## NPC2 – Epididymal secretory protein E1, Macaca mulatta

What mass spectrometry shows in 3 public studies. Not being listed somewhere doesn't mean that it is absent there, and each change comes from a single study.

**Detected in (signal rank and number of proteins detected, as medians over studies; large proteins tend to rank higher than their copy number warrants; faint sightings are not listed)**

cerebrospinal fluid: rank 88 of 750 (1 study)
aqueous humor: rank 92 of 170 (1 study)

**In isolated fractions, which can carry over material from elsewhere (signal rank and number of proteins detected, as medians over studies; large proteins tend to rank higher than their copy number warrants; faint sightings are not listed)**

amniotic fluid, depleted of abundant proteins: rank 130 of 1300 (1 study)

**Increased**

gestation day 135 vs day 85, in albumin-depleted amniotic fluid from pregnant rhesus macaques: 1.7-fold (n=7)

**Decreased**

rejection ongoing vs surviving non-rejected graft, in aqueous humor of rhesus macaques with porcine corneal xenografts: 2.9-fold (n=5)
graft rejection vs surviving non-rejected graft, in aqueous humor of rhesus macaques with porcine corneal xenografts: 6.1-fold (n=5)